# Mrpl43 (Large ribosomal subunit protein mL43), Mesocricetus auratus

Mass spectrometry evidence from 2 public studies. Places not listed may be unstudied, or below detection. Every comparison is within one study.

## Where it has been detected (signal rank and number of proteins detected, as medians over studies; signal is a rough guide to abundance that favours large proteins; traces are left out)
BHK-21 cells | no. 2400 of 7000 (1 study)
inferior colliculus | no. 3400 of 5000 (1 study)

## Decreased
4 °C cold exposure vs 37 °C [hamster BHK-21 fibroblast cells]: 1.3x (n=4)